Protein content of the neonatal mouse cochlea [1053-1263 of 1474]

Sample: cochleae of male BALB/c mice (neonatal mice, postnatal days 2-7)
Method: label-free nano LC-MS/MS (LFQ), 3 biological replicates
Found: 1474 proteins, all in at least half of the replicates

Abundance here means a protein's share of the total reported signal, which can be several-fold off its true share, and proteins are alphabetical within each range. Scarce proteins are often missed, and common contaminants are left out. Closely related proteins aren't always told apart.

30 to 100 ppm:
gene name,protein
Acadsb,"Short/branched chain specific acyl-CoA dehydrogenase, mitochondrial"
Acadvl,"Very long-chain specific acyl-CoA dehydrogenase, mitochondrial"
Acin1,Apoptotic chromatin condensation inducer in the nucleus
Acot7,Cytosolic acyl coenzyme A thioester hydrolase
Acsf2,"Medium-chain acyl-CoA ligase ACSF2, mitochondrial"
Actn2,Alpha-actinin-2
Acy1,Aminoacylase-1
Acyp1,Acylphosphatase-1
Add3,Gamma-adducin
Adrm1,Proteasomal ubiquitin receptor ADRM1
Aebp1,Adipocyte enhancer-binding protein 1
Agrn,Agrin
Agt,Angiotensinogen
Ahsa1,Activator of 90 kDa heat shock protein ATPase homolog 1
Aifm1,"Apoptosis-inducing factor 1, mitochondrial"
Ak3,"GTP:AMP phosphotransferase AK3, mitochondrial"
Aldh1a2,Retinal dehydrogenase 2
Ambp,Protein AMBP
Anxa11,Annexin A11
Anxa4,Annexin A4
Ap2a1,AP-2 complex subunit alpha-1
Arf5,ADP-ribosylation factor 5
Arfgap1,ADP-ribosylation factor GTPase-activating protein 1
Arfgap2,ADP-ribosylation factor GTPase-activating protein 2
Arhgap1,Rho GTPase-activating protein 1
Arpc5l,Actin-related protein 2/3 complex subunit 5-like protein
Arsb,Arylsulfatase B
As3mt,Arsenite methyltransferase
Asah1,Acid ceramidase
Aspn,Asporin
Asrgl1,Isoaspartyl peptidase/L-asparaginase
Bcas2,Pre-mRNA-splicing factor SPF27
Blvra,Biliverdin reductase A
Bpnt1,"3'(2'),5'-bisphosphate nucleotidase 1"
Bsg,Basigin
Calb2,Calretinin
Carm1,Histone-arginine methyltransferase CARM1
Cast,Calpastatin
Cdc5l,Cell division cycle 5-like protein
Cdk4,Cyclin-dependent kinase 4
Cfd,Complement factor D
Cfh,Complement factor H
Chchd3,MICOS complex subunit Mic19
Clns1a,Methylosome subunit pICln
Cnp,"2',3'-cyclic-nucleotide 3'-phosphodiesterase"
Cnpy4,Protein canopy homolog 4
Col15a1,Collagen alpha-1(XV) chain
Col18a1,Collagen alpha-1(XVIII) chain
Col4a1,Collagen alpha-1(IV) chain
Cops6,COP9 signalosome complex subunit 6
Coro7,Coronin-7
Cox4i1,"Cytochrome c oxidase subunit 4 isoform 1, mitochondrial"
Crmp1,Dihydropyrimidinase-related protein 1
Cryab,Alpha-crystallin B chain
Csde1,Cold shock domain-containing protein E1
Csnk2a1,Casein kinase II subunit alpha
Ctnna1,Catenin alpha-1
Ctnnd1,Catenin delta-1
Ctsh,Pro-cathepsin H
Cuta,Protein CutA
Cyc1,"Cytochrome c1, heme protein, mitochondrial"
Dars1,"Aspartate--tRNA ligase, cytoplasmic"
Ddi2,Protein DDI1 homolog 2
Ddx21,Nucleolar RNA helicase 2
Ddx42,ATP-dependent RNA helicase DDX42
Ddx6,Probable ATP-dependent RNA helicase DDX6
Dhfr,Dihydrofolate reductase
Dnaja1,DnaJ homolog subfamily A member 1
Dnajb11,DnaJ homolog subfamily B member 11
Dnm1l,Dynamin-1-like protein
Dusp3,Dual specificity protein phosphatase 3
Dync1h1,Cytoplasmic dynein 1 heavy chain 1
Dync1li1,Cytoplasmic dynein 1 light intermediate chain 1
Edc4,Enhancer of mRNA-decapping protein 4
Ehd1,EH domain-containing protein 1
Eif2s2,Eukaryotic translation initiation factor 2 subunit 2
Eif3h,Eukaryotic translation initiation factor 3 subunit H
Eif3l,Eukaryotic translation initiation factor 3 subunit L
Eif4a2,Eukaryotic initiation factor 4A-II
Eif5,Eukaryotic translation initiation factor 5
Eml4,Echinoderm microtubule-associated protein-like 4
Epn1,Epsin-1
Eprs1,Bifunctional glutamate/proline--tRNA ligase
Etfdh,"Electron transfer flavoprotein-ubiquinone oxidoreductase, mitochondrial"
Fam98b,Protein FAM98B
Farsb,Phenylalanine--tRNA ligase beta subunit
Fbln1,Fibulin-1
Fbln2,Fibulin-2
Fbn2,Fibrillin-2
Fdps,Farnesyl pyrophosphate synthase
Fhl3,Four and a half LIM domains protein 3
Fkbp7,Peptidyl-prolyl cis-trans isomerase FKBP7
Galm,Galactose mutarotase
Gap43,Neuromodulin
Gatad2b,Transcriptional repressor p66-beta
Glb1,Beta-galactosidase
Glrx,Glutaredoxin-1
Glul,Glutamine synthetase
Gm2a,Ganglioside GM2 activator
Gnai2,Guanine nucleotide-binding protein G(i) subunit alpha-2
Grpel1,"GrpE protein homolog 1, mitochondrial"
Gspt1/Gspt2,Eukaryotic peptide chain release factor GTP-binding subunit ERF3A
Gss,Glutathione synthetase
Gstm5,Glutathione S-transferase Mu 5
Hars1,"Histidine--tRNA ligase, cytoplasmic"
Hddc2,5'-deoxynucleotidase HDDC2
Hexa,Beta-hexosaminidase subunit alpha
Hnrnpll,Heterogeneous nuclear ribonucleoprotein L-like
Hprt1,Hypoxanthine-guanine phosphoribosyltransferase
Hsd17b4,Peroxisomal multifunctional enzyme type 2
Ifi30,Gamma-interferon-inducible lysosomal thiol reductase
Igf2bp3,Insulin-like growth factor 2 mRNA-binding protein 3
Igfbp2,Insulin-like growth factor-binding protein 2
Ighg1,Ig gamma-1 chain C region secreted form
Ikbip,Inhibitor of nuclear factor kappa-B kinase-interacting protein
Ilk,Scaffold protein ILK
Iqgap2,Ras GTPase-activating-like protein IQGAP2
Islr,Immunoglobulin superfamily containing leucine-rich repeat protein
Itgav,Integrin alpha-V
Krt7,"Keratin, type II cytoskeletal 7"
Ktn1,Kinectin
Lamp2,Lysosome-associated membrane glycoprotein 2
Lgals3,Galectin-3
Lims1,LIM and senescent cell antigen-like-containing domain protein 1
Lpp,Lipoma-preferred partner homolog
Lrrc47,Leucine-rich repeat-containing protein 47
Lzic,Protein LZIC
Mapk3,Mitogen-activated protein kinase 3
Mat2a,S-adenosylmethionine synthase isoform type-2
Mat2b,Methionine adenosyltransferase 2 subunit beta
Mdp1,Magnesium-dependent phosphatase 1
Me1,NADP-dependent malic enzyme
Mpp1,55 kDa erythrocyte membrane protein
Mrc2,C-type mannose receptor 2
Mt3,Metallothionein-3
Mta2,Metastasis-associated protein MTA2
Mvp,Major vault protein
Myg1,MYG1 exonuclease
Myh3,Myosin-3
Naxd,ATP-dependent (S)-NAD(P)H-hydrate dehydratase
Nup54,Nuclear pore complex protein Nup54
P3h4,Endoplasmic reticulum protein SC65
Pafah1b1,Platelet-activating factor acetylhydrolase IB subunit beta
Pck2,"Phosphoenolpyruvate carboxykinase [GTP], mitochondrial"
Pcmt1,Protein-L-isoaspartate(D-aspartate) O-methyltransferase
Pcp4,Calmodulin regulator protein PCP4
Pdap1,28 kDa heat- and acid-stable phosphoprotein
Pea15,Astrocytic phosphoprotein PEA-15
Pgm2,Phosphopentomutase
Pin1,Peptidyl-prolyl cis-trans isomerase NIMA-interacting 1
Plod3,Multifunctional procollagen lysine hydroxylase and glycosyltransferase LH3
Pou3f4/Pou3f3,"POU domain, class 3, transcription factor 4"
Ppa2,"Inorganic pyrophosphatase 2, mitochondrial"
Ppil1,Peptidyl-prolyl cis-trans isomerase-like 1
Ppt1,Palmitoyl-protein thioesterase 1
Psmd9,26S proteasome non-ATPase regulatory subunit 9
Psme3,Proteasome activator complex subunit 3
Ptgds,Prostaglandin-H2 D-isomerase
Ptgr1,Prostaglandin reductase 1
Qdpr,Dihydropteridine reductase
Rab5c,Ras-related protein Rab-5C
Raver1,Ribonucleoprotein PTB-binding 1
Rbfox2,RNA binding protein fox-1 homolog 2
Rbm12,RNA-binding protein 12
Rbx1,E3 ubiquitin-protein ligase RBX1
Rpl32,Large ribosomal subunit protein eL32
S100a1,Protein S100-A1
S100a9,Protein S100-A9
Samhd1,Deoxynucleoside triphosphate triphosphohydrolase SAMHD1
Sar1a,Small COPII coat GTPase SAR1A
Scrn1,Secernin-1
Sf3b5,Splicing factor 3B subunit 5
Sirt2,NAD-dependent protein deacetylase sirtuin-2
Skic8,Superkiller complex protein 8
Slc12a2,Solute carrier family 12 member 2
Slc25a5,ADP/ATP translocase 2
Smarcc1,SWI/SNF complex subunit SMARCC1
Snap29,Synaptosomal-associated protein 29
Snrnp40,U5 small nuclear ribonucleoprotein 40 kDa protein
Sorbs1,Sorbin and SH3 domain-containing protein 1
Srrm2,Serine/arginine repetitive matrix protein 2
Srsf6,Serine/arginine-rich splicing factor 6
Srsf9,Serine/arginine-rich splicing factor 9
Sugt1,Protein SGT1 homolog
Tagln,Transgelin
Tcerg1,Transcription elongation regulator 1
Tectb,Beta-tectorin
Thop1,Thimet oligopeptidase
Tial1,Nucleolysin TIAR
Tmed10,Transmembrane emp24 domain-containing protein 10
Tollip,Toll-interacting protein
Tom1,Target of Myb1 membrane trafficking protein
Tom1l2,TOM1-like protein 2
Tomm22,Mitochondrial import receptor subunit TOM22 homolog
Tra2a,Transformer-2 protein homolog alpha
Tsn,Translin
Tsnax,Translin-associated protein X
Tuba4a,Tubulin alpha-4A chain
Tubb4a,Tubulin beta-4A chain
Uba3,NEDD8-activating enzyme E1 catalytic subunit
Ube2k,Ubiquitin-conjugating enzyme E2 K
Ube2m,NEDD8-conjugating enzyme Ubc12
Ubfd1,Ubiquitin domain-containing protein UBFD1
Ubqln1,Ubiquilin-1
Ubxn1,UBX domain-containing protein 1
Upf1,Regulator of nonsense transcripts 1
Vapb,Vesicle-associated membrane protein-associated protein B
Vars1,Valine--tRNA ligase
Vbp1,Prefoldin subunit 3
Wars1,"Tryptophan--tRNA ligase, cytoplasmic"
Yap1,Transcriptional coactivator YAP1